# Triacylglycerol species in fasting plasma of Beagle dogs

Fasting plasma was collected from adult Beagle dogs fed a standard maintenance diet, before a short course of prednisolone. Triacylglycerols were measured by single-ion monitoring, which reports each species as a total carbon number and double-bond count, not as its individual fatty acids.

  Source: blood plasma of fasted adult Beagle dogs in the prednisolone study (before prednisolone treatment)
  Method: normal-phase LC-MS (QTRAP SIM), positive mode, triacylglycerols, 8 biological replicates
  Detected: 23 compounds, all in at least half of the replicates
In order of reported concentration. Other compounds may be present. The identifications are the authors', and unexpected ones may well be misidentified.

rank	compound
1	TG 52:3
2	TG 52:4
3	TG 54:4
4	TG 52:2
5	TG 54:5
6	TG 54:3
7	TG 56:6
8	TG 50:4
9	TG 54:2
10	TG 48:2
11	TG 52:1
12	TG 50:1
13	TG 48:3
14	TG 48:1
15	TG 46:2
16	TG 46:1
17	TG 51:3
18	TG 51:2
19	TG 50:0
20	TG 48:0
21	TG 51:1
22	TG 53:2
23	TG 51:0

Species with 52 or 54 carbons and two to five double bonds lead. This fits triacylglycerols built mostly from palmitic, oleic and linoleic acids, which are abundant in dog food and in hepatic lipoproteins.